Sodium/proton antiporter 1 (NHD1) in Arabidopsis thaliana [Q9LT68]

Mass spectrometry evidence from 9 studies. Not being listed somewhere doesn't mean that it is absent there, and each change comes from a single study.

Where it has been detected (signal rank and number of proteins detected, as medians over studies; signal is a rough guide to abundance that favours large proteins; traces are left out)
seed  rank 1200 of 7800 (1 study)
dry seed  rank 1500 of 2800 (1 study)
root  rank 3800 of 6100 (2 studies, 3000 to 4700)
whole plant  rank 4400 of 7400 (2 studies, 2200 to 6600)

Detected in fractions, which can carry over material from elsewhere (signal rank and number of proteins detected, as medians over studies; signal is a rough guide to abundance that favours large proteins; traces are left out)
shoot, thylakoids  rank 330 of 2600 (1 study)
chloroplasts  rank 1000 of 3700 (1 study)

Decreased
nitrogen starvation vs control with nitrogen, in atg5 knockout, in Arabidopsis thaliana plants: 1.9x (n=4)